## Plexin-D1 (Plxnd1), Mus musculus

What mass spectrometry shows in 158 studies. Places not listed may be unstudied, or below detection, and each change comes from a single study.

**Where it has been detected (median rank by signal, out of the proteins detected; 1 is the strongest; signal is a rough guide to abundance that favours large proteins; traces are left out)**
• liver endothelial cells — no. 580 of 4100 (1 study)
• glomeruli — no. 1800 of 9700 (1 study)
• bEnd.3 cells — no. 1400 of 5300 (2 studies, 1300 to 1500)
• liver sinusoidal endothelial cells — no. 1600 of 6500 (1 study)
• kidney glomerulus — no. 2100 of 8800 (1 study)
• primary neurons — no. 2300 of 9200 (1 study)
• dentate gyrus — no. 1800 of 4700 (1 study)
• fetal liver HSPCs — no. 1600 of 3800 (1 study)
• cortico-hippocampal neurons — no. 1600 of 3800 (1 study)
• blood plasma — no. 1100 of 1700 (2 studies, 730 to 1500)
• bone marrow-derived dendritic cells — no. 1400 of 2900 (2 studies, 1100 to 1800)
• mixed forebrain culture — no. 1600 of 3300 (1 study)
• cortex — no. 1900 of 4200 (3 studies, 760 to 2900)
• striatum — no. 2400 of 6500 (5 studies, 1000 to 3300)
• brain — no. 2300 of 5900 (28 studies, middle half 1700 to 3300)
• prefrontal cortex — no. 2300 of 5600 (4 studies, 1200 to 3200)
• glomerulus — no. 2500 of 6200 (4 studies, 1600 to 4000)
• brown adipose tissue — no. 2600 of 6600 (2 studies, 1800 to 3300)
• frontal cortex — no. 2300 of 5400 (2 studies, 2100 to 2600)
• gonadal white adipocytes — no. 2800 of 7600 (1 study)
• glomerular endothelial cells — no. 2100 of 4000 (1 study)
• cerebral cortex — no. 2700 of 6300 (11 studies, middle half 1700 to 2900)
• ML-1 cells — no. 2800 of 7000 (1 study)
• bone marrow-derived macrophages — no. 2700 of 6300 (5 studies, 840 to 4400)
• T-cell blasts — no. 2200 of 4100 (1 study)
• bone marrow-derived dendritic cells (Mus musculus with Murine coronavirus) — no. 1800 of 2600 (1 study)
• nucleus accumbens — no. 2600 of 5400 (1 study)
• 3T3-L1 adipocytes — no. 1900 of 3000 (1 study)
• visceral adipose tissue — no. 3500 of 8700 (1 study)
• B16-F10 cells — no. 3300 of 7400 (1 study)
• hippocampus — no. 3100 of 6500 (15 studies, middle half 2500 to 3300)
• mesangial cells — no. 2300 of 3500 (1 study)
• Th2 cells — no. 3300 of 7200 (1 study)
• B cells — no. 3500 of 7500 (1 study)
• quadriceps muscle — no. 2600 of 4000 (1 study)
• lung tumor — no. 3000 of 5500 (1 study)
• cortical GFP-negative cells — no. 2600 of 3900 (2 studies, 2000 to 3100)
• subcutaneous adipose tissue — no. 3800 of 8700 (1 study)
• heart left ventricle — no. 2600 of 3900 (2 studies, 1900 to 3400)
• epididymal white adipose tissue — no. 3400 of 6700 (2 studies, 2800 to 4000)
• cardiomyocytes — no. 3100 of 5500 (1 study)
• preosteoclasts — no. 3300 of 5600 (1 study)
• pancreas — no. 3900 of 7900 (1 study)
• cortical neurons — no. 3300 of 5400 (5 studies, 530 to 3700)
• E0771 cells — no. 3500 of 6000 (1 study)
• liver — no. 3800 of 6900 (6 studies, 2700 to 5500)
• lung — no. 4100 of 7700 (6 studies, 1200 to 4900)
• spinal cord macrophages — no. 4300 of 8400 (1 study)
• spleen — no. 4200 of 7600 (2 studies, 3600 to 4700)
• dorsal root ganglion — no. 4200 of 7600 (2 studies, 3100 to 5300)
• kidney — no. 4200 of 7500 (4 studies, 2500 to 4900)
• cortical neurons (Mus musculus with West Nile virus) — no. 3400 of 4800 (1 study)
• C2C12 cells — no. 4200 of 7200 (1 study)
• forebrain — no. 4300 of 7600 (1 study)
• gonadal adipose tissue — no. 4000 of 6400 (1 study)
• embryo head — no. 4500 of 7400 (1 study)
• heart — no. 4100 of 5900 (3 studies, 900 to 4500)
• hypothalamus — no. 4100 of 6000 (1 study)
• fibroblasts — no. 5000 of 7900 (1 study)
• hippocampal neurons — no. 5100 of 8000 (1 study)
• brain endothelial cells — no. 5000 of 7200 (1 study)
• somites — no. 5100 of 7500 (1 study)
• IMG microglial cells — no. 5400 of 8100 (1 study)
• embryonic fibroblasts — no. 5700 of 9000 (1 study)

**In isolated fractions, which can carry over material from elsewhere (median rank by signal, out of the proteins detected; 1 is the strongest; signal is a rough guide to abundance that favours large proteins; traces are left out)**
• B16-F1R2 cells, extracellular vesicles — no. 20 of 1500 (1 study)
• dermal microvascular endothelial cells, extracellular vesicles — no. 73 of 3300 (1 study)
• B16-F1 cells, extracellular vesicles — no. 76 of 1500 (1 study)
• B16-F10 cells, extracellular vesicles — no. 110 of 1400 (2 studies, 65 to 160)
• cerebral cortex, synaptoneurosomes — no. 350 of 8600 (1 study)
• brain, membranes — no. 530 of 4300 (2 studies, 440 to 620)
• bone marrow-derived macrophages, phagosomes — no. 400 of 2100 (1 study)
• forebrain, integral membranes — no. 450 of 1900 (1 study)
• brain endothelial cells, extracellular vesicles — no. 880 of 4900 (1 study)
• brain, synaptoneurosomes — no. 970 of 4300 (1 study)
• brain, synaptic vesicles — no. 910 of 3100 (1 study)
• cerebral cortex, synaptosomes — no. 1900 of 8100 (1 study)

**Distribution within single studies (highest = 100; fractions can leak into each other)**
• cerebral cortex 100, hippocampus 61, cerebellum 38
• brain 100, liver 52, kidney 51
• frontal cortex 100, olfactory bulb 56, hippocampus 54, striatum 39, down to cerebellum 9

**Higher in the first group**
• splenic CD23+ B cells from mice, purified and stimulated in vitro | TLR9 ligand added vs none, in wild-type B cells stimulated with anti-IgM and anti-CD40 | 1.4-fold (n=4)
• splenic CD23+ B cells from mice, purified and stimulated in vitro | TLR9 ligand added vs none, in Rock1 knockout B cells stimulated with anti-IgM and anti-CD40 | 1.4-fold (n=4)
• B cells purified from lymph nodes of adult C57BL/6 mice | anti-CD40 (40 h) vs naive | quantified only in CD40 (n=3)
• B cells purified from lymph nodes of adult C57BL/6 mice | anti-IgM (40 h) vs naive | quantified only in IgM (n=3)
• B cells purified from lymph nodes of adult C57BL/6 mice | anti-IgM + anti-CD40 (40 h) vs naive | quantified only in IgM + CD40 (n=3)
• B cells purified from lymph nodes of adult C57BL/6 mice | anti-IgM + anti-CD40 + IL-4 (40 h) vs naive | quantified only in IgM + CD40 + IL-4 (n=3)
• B cells purified from lymph nodes of adult C57BL/6 mice | anti-IgM + IL-4 (40 h) vs naive | quantified only in IgM + IL-4 (n=3)
• FACS-sorted blood progenitor cells from mice | GATA-2 -77 enhancer mutant vs wild type | 4.7-fold (n=3)
• cytoplasmic fraction of bone marrow cells from INR leukemic mice co-cultured with bone marrow endothelial cells | Compound 27 Elovl1 inhibitor (5 days) vs vehicle | 2.9-fold (n=3)
• membrane fraction of bone marrow cells from INR leukemic mice co-cultured with bone marrow endothelial cells | Compound 27 Elovl1 inhibitor (7 days) vs vehicle | 2.8-fold (n=3)
• interscapular brown adipose tissue of mice | high-fat diet vs normal chow diet | 1.6-fold (n=4)
• primary CD4+ T cells from mice transduced with a Foxk1 vector vs primary CD4+ T cells from mice transduced with an empty vector | FOXK1 overexpression vs empty vector, both activated with CD3/CD28 for 24 h | 1.9-fold (n=4)
• primary CD4+ T cells from mice transduced with a Foxk1 vector vs primary CD4+ T cells from mice transduced with an empty vector | FOXK1 overexpression vs empty vector, both activated with CD3/CD28 for 48 h | 2.8-fold (n=4)
• primary CD4+ T cells from mice transduced with an empty vector | CD3/CD28 activation for 48 h vs non-stimulated, empty vector | 1.6-fold (n=4)
• immortalized adult-derived mouse microglial (IMG) cells | interleukin-4 (24 h) vs untreated, in wild type cells | 1.7-fold (n=3)
• immortalized adult-derived mouse microglial (IMG) cells | interleukin-4 (24 h) vs untreated, in Kdm5b knockout cells | 1.8-fold (n=3)
• liver of C57BL/6J mice | 4 weeks vs 1 week of age | 2.2-fold (n=10)
• quiescent primary lung fibroblasts from mice, grown to confluence in culture | 32 °C vs 37 °C, both in 350 mOsm/l medium | 1.4-fold (n=2)
• preosteoclasts derived from mouse bone marrow cells cultured with M-CSF | RANKL vs no RANKL, both with M-CSF and arginine | 2.3-fold (n=4)
• in vitro polarised CD4+ T cells from spleen and lymph nodes of mice | HDAC1 knockout vs wild type, under classical Th2 polarisation | 1.6-fold (n=4)
• in vitro-expanded IL-17-producing γδ T cells from mouse lymph nodes | IL-1β and IL-23 (psoriatic) vs IL-7 alone (homeostatic) | 1.6-fold (n=12)

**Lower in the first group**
• 3T3-L1 adipocytes differentiated in culture | Lactobacillus reuteri lysate vs untreated, day 2 of differentiation | 1.7-fold (n=4)
• splenic B cells from Cd23-cre mice activated for 24 h on CD40L-expressing feeder cells with IL-4 | Eif4a1 knockout vs wild type | 2.9-fold (n=3)
• medium conditioned for 24 h by gonadal white adipose tissue adipocytes from high-fat-diet-fed mice | medium from Atg7 knockout adipocytes vs medium from wild type adipocytes, both on high-fat diet | 2.1-fold (n=4)
• kidney of C57BL/6J mice | 4 weeks vs 1 week of age | 2.2-fold (n=10)
• livers of adult female mice after 24 h fasting | hepatocyte Tsc1 knockout with RagA GTP vs wild type | 1.4-fold (n=4)
• allograft tumors of mouse melanoma cells grown in C57BL/6 mice | Ndufs4 knockout vs non-targeting control | 1.4-fold (n=4)

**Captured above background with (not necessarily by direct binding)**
• streptavidin pull-downs of V5-FZD4-BioID from mouse bEnd.3 brain endothelial cells vs streptavidin pull-downs of GFP-BioID from mouse bEnd.3 brain endothelial cells | FZD4-BioID pull-down vs GFP-BioID pull-down | 7.6-fold (n=2)
• ChIP pull-downs of crosslinked chromatin from mouse liver | TRF2 ChIP vs IgG ChIP | quantified only in TRF2 ChIP (n=4)

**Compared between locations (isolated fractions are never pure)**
• Mus musculus synaptic membranes | cerebellum vs hippocampus, males | quantified only in hippocampus male (n=4)
• Mus musculus | cerebellum vs frontal cortex | 12-fold lower (n=8)
• Mus musculus | GFP-positive interneurons vs GFP-negative cells, both sham | 2.7-fold higher (n=6)
• Mus musculus | cranial vs spinal motor neurons, both untreated at 0 h | 2-fold higher (n=2)
• Mus musculus | kidney vs brain | 2-fold lower (n=2)
• Mus musculus | liver vs brain | 1.9-fold lower (n=2)
• Mus musculus | podocytes vs endothelial cells | 6.8-fold lower (n=5)

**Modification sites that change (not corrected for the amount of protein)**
• Y1367 phosphotyrosine (Q3UH93): mouse NMuMG mammary epithelial cells stably expressing the indicated construct | Fgfr2 lacking exon 18 vs full-length Fgfr2 | 1.6-fold lower (n=3)